Title: Equus caballus RPN1 – Dolichyl-diphosphooligosaccharide--protein glycosyltransferase subunit 1

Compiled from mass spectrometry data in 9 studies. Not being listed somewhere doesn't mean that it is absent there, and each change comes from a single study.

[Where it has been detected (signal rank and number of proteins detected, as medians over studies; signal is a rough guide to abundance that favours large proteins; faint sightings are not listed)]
  common digital extensor tendon | rank 54 of 3800 (1 study)
  deep digital flexor tendon | rank 58 of 3900 (1 study)
  superficial digital flexor tendon | rank 70 of 4600 (1 study)
  myofibroblasts | rank 230 of 3200 (1 study)
  yolk sac fluid | rank 160 of 660 (1 study)
  dental pulp | rank 190 of 880 (1 study)
  right atrium | rank 660 of 4800 (1 study)
  right ventricle | rank 700 of 4600 (1 study)
  left ventricle | rank 690 of 4500 (1 study)
  endometrium | rank 720 of 2000 (1 study)
  articular cartilage | rank 920 of 3000 (1 study)
  left atrium | rank 1600 of 3100 (3 studies, 760 to 1800)